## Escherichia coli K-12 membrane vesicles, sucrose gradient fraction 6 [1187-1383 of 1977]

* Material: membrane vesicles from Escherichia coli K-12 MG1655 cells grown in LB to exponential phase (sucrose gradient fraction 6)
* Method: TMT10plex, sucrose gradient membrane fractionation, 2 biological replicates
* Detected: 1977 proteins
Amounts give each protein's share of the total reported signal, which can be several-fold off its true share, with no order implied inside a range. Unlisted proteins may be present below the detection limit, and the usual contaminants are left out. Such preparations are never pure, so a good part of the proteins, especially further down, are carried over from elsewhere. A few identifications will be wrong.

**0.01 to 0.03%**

| gene | protein id | protein |
| --- | --- | --- |
| adk | P69441 | Adenylate kinase |
| agp | P19926 | Glucose-1-phosphatase |
| ahpF | P35340 | Alkyl hydroperoxide reductase subunit F |
| alaC | P77434 | Glutamate-pyruvate aminotransferase AlaC |
| amiA | P36548 | N-acetylmuramoyl-L-alanine amidase AmiA |
| baeR | P69228 | Transcriptional regulatory protein BaeR |
| ccmC | P0ABM1 | Heme exporter protein C |
| cdd | P0ABF6 | Cytidine deaminase |
| csrA | P69913 | Carbon storage regulator |
| cysK | P0ABK5 | Cysteine synthase A |
| cysN | P23845 | Sulfate adenylyltransferase subunit 1 |
| ddlB | P07862 | D-alanine--D-alanine ligase B |
| dinG | P27296 | ATP-dependent DNA helicase DinG |
| dnaN | P0A988 | Beta sliding clamp |
| ecnA | P0ADB4 | Entericidin A |
| exuT | P0AA78 | Hexuronate transporter |
| fhuD | P07822 | Iron(3+)-hydroxamate-binding protein FhuD |
| fliG | P0ABZ1 | Flagellar motor switch protein FliG |
| fliI | P52612 | Flagellum-specific ATP synthase |
| frmA | P25437 | S-(hydroxymethyl)glutathione dehydrogenase |
| frr | P0A805 | Ribosome-recycling factor |
| fumC | P05042 | Fumarate hydratase class II |
| garD | P39829 | Galactarate dehydratase (L-threo-forming) |
| glpG | P09391 | Rhomboid protease GlpG |
| glpR | P0ACL0 | Glycerol-3-phosphate regulon repressor |
| gnsB | P77695 | Protein GnsB |
| groES | P0A6F9 | Co-chaperonin GroES |
| gsk | P0AEW6 | Guanosine-inosine kinase |
| hprR | P76340 | Transcriptional regulatory protein HprR |
| hpt | P0A9M2 | Hypoxanthine phosphoribosyltransferase |
| hypD | P24192 | Hydrogenase maturation factor HypD |
| hypE | P24193 | Carbamoyl dehydratase HypE |
| ilvB | P08142 | Acetolactate synthase isozyme 1 large subunit |
| ilvH | P00894 | Acetolactate synthase isozyme 3 small subunit |
| infA | P69222 | Translation initiation factor IF-1 |
| insL1 | P0CF91 | Putative transposase InsL for insertion sequence element IS186A |
| ivy | P0AD59 | Inhibitor of vertebrate lysozyme |
| kdgR | P76268 | HTH-type transcriptional regulator KdgR |
| livG | P0A9S7 | High-affinity branched-chain amino acid transport ATP-binding protein LivG |
| lldP | P33231 | L-lactate permease |
| lrhA | P36771 | Probable HTH-type transcriptional regulator LrhA |
| malG | P68183 | Maltose/maltodextrin transport system permease protein MalG |
| menB | P0ABU0 | 1,4-dihydroxy-2-naphthoyl-CoA synthase |
| miaA | P16384 | tRNA dimethylallyltransferase |
| minE | P0A734 | Cell division topological specificity factor |
| mliC | P28224 | Membrane-bound lysozyme inhibitor of C-type lysozyme |
| moaB | P0AEZ9 | Molybdenum cofactor biosynthesis protein B |
| modB | P0AF01 | Molybdenum transport system permease protein ModB |
| mpl | P37773 | UDP-N-acetylmuramate--L-alanyl-gamma-D-glutamyl-meso-2,6-diaminoheptandioate ligase |
| mppA | P77348 | Periplasmic murein peptide-binding protein MppA |
| mrr | P24202 | Type IV methyl-directed restriction enzyme EcoKMrr |
| napC | P0ABL5 | Cytochrome c-type protein NapC |
| nupG | P0AFF4 | Nucleoside permease NupG |
| oxyR | P0ACQ4 | DNA-binding transcriptional dual regulator OxyR |
| panZ | P37613 | PanD regulatory factor |
| pbpC | P76577 | Penicillin-binding protein 1C |
| pepD | P15288 | Cytosol non-specific dipeptidase |
| phoP | P23836 | Transcriptional regulatory protein PhoP |
| ppiB | P23869 | Peptidyl-prolyl cis-trans isomerase B |
| prfA | P0A7I0 | Peptide chain release factor RF1 |
| prmB | P39199 | Ribosomal protein uL3 glutamine methyltransferase |
| purM | P08178 | Phosphoribosylformylglycinamidine cyclo-ligase |
| raiA | P0AD49 | Ribosome-associated inhibitor A |
| ratA | P0AGL5 | Ribosome association toxin RatA |
| rdgC | P36767 | Recombination-associated protein RdgC |
| rfbC | P37745 | dTDP-4-dehydrorhamnose 3,5-epimerase |
| rhmD | P77215 | L-rhamnonate dehydratase |
| rlmF | P75782 | Ribosomal RNA large subunit methyltransferase F |
| rlmH | P0A8I8 | Ribosomal RNA large subunit methyltransferase H |
| rlmJ | P37634 | Ribosomal RNA large subunit methyltransferase J |
| rluF | P32684 | Dual-specificity RNA pseudouridine synthase RluF |
| rpmD | P0AG51 | Large ribosomal subunit protein uL30 |
| rsd | P0AFX4 | Regulator of sigma D |
| rsmA | P06992 | Ribosomal RNA small subunit methyltransferase A |
| rsxB | P77223 | Ion-translocating oxidoreductase complex subunit B |
| serA | P0A9T0 | D-3-phosphoglycerate dehydrogenase |
| sodA | P00448 | Superoxide dismutase [Mn] |
| sstT | P0AGE4 | Serine/threonine transporter SstT |
| sufC | P77499 | Probable ATP-dependent transporter SufC |
| tar | P07017 | Methyl-accepting chemotaxis protein II |
| thrC | P00934 | Threonine synthase |
| topB | P14294 | DNA topoisomerase 3 |
| tyrB | P04693 | Aromatic-amino-acid aminotransferase |
| ubiU | P45527 | Ubiquinone biosynthesis protein UbiU |
| wbbH | P37748 | Putative O-antigen polymerase |
| wbbL | P36667 | Rhamnosyltransferase WbbL |
| xerC | P0A8P6 | Tyrosine recombinase XerC |
| yafK | P0AA99 | Putative L,D-transpeptidase YafK |
| ybbJ | P0AAS3 | Inner membrane protein YbbJ |
| ybhS | P0AFQ2 | Probable multidrug ABC transporter permease YbhS |
| ydcT | P77795 | Uncharacterized ABC transporter ATP-binding protein YdcT |
| yebE | P33218 | Inner membrane protein YebE |
| yeeZ | P0AD12 | Protein YeeZ |
| yehR | P33354 | Uncharacterized lipoprotein YehR |
| yfcA | P0AD30 | Probable membrane transporter protein YfcA |
| yfcJ | P77549 | Uncharacterized MFS-type transporter YfcJ |
| ygdQ | P67127 | UPF0053 inner membrane protein YgdQ |
| yghG | Q46835 | Lipoprotein YghG |
| yhaJ | P67660 | Probable HTH-type transcriptional regulator YhaJ |
| yhbY | P0AGK4 | RNA-binding protein YhbY |
| yheT | P45524 | Putative esterase YheT |
| yhjD | P37642 | Inner membrane protein YhjD |
| yicC | P23839 | Endoribonuclease YicC |
| yjaH | P32681 | Uncharacterized protein YjaH |
| yjeM | P39282 | Inner membrane transporter YjeM |
| yjjI | P37342 | Uncharacterized protein YjjI |
| yjjU | P39407 | Uncharacterized protein YjjU |
| ymfE | P75968 | Uncharacterized protein YmfE |
| ynaE | P76073 | Uncharacterized protein YnaE |
| yncE | P76116 | Uncharacterized protein YncE |
| ynfF | P77783 | Probable dimethyl sulfoxide reductase chain YnfF |
| yniA | P77739 | Probable ketoamine kinase YniA |
| yqjK | Q47710 | Uncharacterized protein YqjK |
| yraQ | P45468 | UPF0718 protein YraQ |
| yrfG | P64636 | GMP/IMP nucleotidase YrfG |
| zapE | P64612 | Cell division protein ZapE |

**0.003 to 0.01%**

| gene | accession | protein |
| --- | --- | --- |
| abpA | P52127 | Anti-bacteriophage protein A |
| acpP | P0A6A8 | Acyl carrier protein |
| araH | P0AE26 | L-arabinose transport system permease protein AraH |
| atoS | Q06067 | Signal transduction histidine-protein kinase AtoS |
| atpI | P0ABC0 | ATP synthase protein I |
| betA | P17444 | Oxygen-dependent choline dehydrogenase |
| can | P61517 | Carbonic anhydrase 2 |
| cvpA | P08550 | Colicin V production protein |
| cycA | P0AAE0 | D-serine/D-alanine/glycine transporter |
| cyoC | P0ABJ3 | Cytochrome bo(3) ubiquinol oxidase subunit 3 |
| cyoE | P0AEA5 | Protoheme IX farnesyltransferase |
| cysA | P16676 | Sulfate/thiosulfate import ATP-binding protein CysA |
| cysE | P0A9D4 | Serine acetyltransferase |
| dgcE | P38097 | Probable diguanylate cyclase DgcE |
| dmlR | P76250 | HTH-type transcriptional regulator DmlR |
| drpB | P76334 | Cell division protein DrpB |
| dsbG | P77202 | Thiol:disulfide interchange protein DsbG |
| dxr | P45568 | 1-deoxy-D-xylulose 5-phosphate reductoisomerase |
| fetA | P77279 | Probable iron export ATP-binding protein FetA |
| folE | P0A6T5 | GTP cyclohydrolase 1 |
| fsr | P52067 | Fosmidomycin resistance protein |
| glnH | P0AEQ3 | Glutamine-binding periplasmic protein |
| gltA | P0ABH7 | Citrate synthase |
| gltD | P09832 | Glutamate synthase [NADPH] small chain |
| gltX | P04805 | Glutamate--tRNA ligase |
| gsiD | P75799 | Glutathione transport system permease protein GsiD |
| hemC | P06983 | Porphobilinogen deaminase |
| hfq | P0A6X3 | RNA-binding protein Hfq |
| hupA | P0ACF0 | DNA-binding protein HU-alpha |
| hupB | P0ACF4 | DNA-binding protein HU-beta |
| hyaA | P69739 | Hydrogenase-1 small chain |
| ihfB | P0A6Y1 | Integration host factor subunit beta |
| kdpB | P03960 | Potassium-transporting ATPase ATP-binding subunit |
| ldhA | P52643 | D-lactate dehydrogenase |
| livF | P22731 | High-affinity branched-chain amino acid transport ATP-binding protein LivF |
| lplA | P32099 | Lipoate-protein ligase A |
| lpxD | P21645 | UDP-3-O-(3-hydroxymyristoyl)glucosamine N-acyltransferase |
| luxS | P45578 | S-ribosylhomocysteine lyase |
| menF | P38051 | Isochorismate synthase MenF |
| minC | P18196 | Septum site-determining protein MinC |
| mnmA | P25745 | tRNA-specific 2-thiouridylase MnmA |
| msrC | P76270 | Free methionine-R-sulfoxide reductase |
| nanX | P39352 | Sialic acid transporter NanX |
| napH | P33934 | Ferredoxin-type protein NapH |
| nikA | P33590 | Nickel-binding periplasmic protein |
| norR | P37013 | Anaerobic nitric oxide reductase transcription regulator NorR |
| nrfC | P0AAK7 | Protein NrfC |
| pcm | P0A7A5 | Protein-L-isoaspartate O-methyltransferase |
| proC | P0A9L8 | Pyrroline-5-carboxylate reductase |
| pspB | P0AFM9 | Phage shock protein B |
| purT | P33221 | Formate-dependent phosphoribosylglycinamide formyltransferase |
| pyrH | P0A7E9 | Uridylate kinase |
| radD | P33919 | Putative DNA repair helicase RadD |
| rbsB | P02925 | Ribose import binding protein RbsB |
| recD | P04993 | RecBCD enzyme subunit RecD |
| ribA | P0A7I7 | GTP cyclohydrolase-2 |
| ribD | P25539 | Riboflavin biosynthesis protein RibD |
| rlmI | P75876 | Ribosomal RNA large subunit methyltransferase I |
| serS | P0A8L1 | Serine--tRNA ligase |
| ssb | P0AGE0 | Single-stranded DNA-binding protein |
| thiL | P0AGG0 | Thiamine-monophosphate kinase |
| ubiF | P75728 | 3-demethoxyubiquinol 3-hydroxylase |
| ubiJ | P0ADP7 | Ubiquinone biosynthesis accessory factor UbiJ |
| ugpQ | P10908 | Glycerophosphodiester phosphodiesterase, cytoplasmic |
| uvrC | P0A8G0 | UvrABC system protein C |
| wecC | P27829 | UDP-N-acetyl-D-mannosamine dehydrogenase |
| yadS | P0AFP0 | UPF0126 inner membrane protein YadS |
| ybgC | P0A8Z3 | Acyl-CoA thioester hydrolase YbgC |
| ybhA | P21829 | Pyridoxal phosphate phosphatase YbhA |
| ydcD | P31991 | Uncharacterized protein YdcD |
| yecN | P64515 | Inner membrane protein YecN |
| yegT | P76417 | Putative nucleoside transporter YegT |
| yfbU | P0A8W8 | UPF0304 protein YfbU |
| yggT | P64564 | Uncharacterized protein YggT |
| yhjX | P37662 | Uncharacterized MFS-type transporter YhjX |
| yieE | P0ADM8 | Uncharacterized protein YieE |
| ynbB | P76091 | Uncharacterized protein YnbB |
| ynjA | P76222 | Uncharacterized protein YnjA |
| yqhC | Q46855 | HTH-type transcriptional regulator YqhC |
| yraR | P45469 | Putative NAD(P)-binding protein YraR |
| zraR | P14375 | Transcriptional regulatory protein ZraR |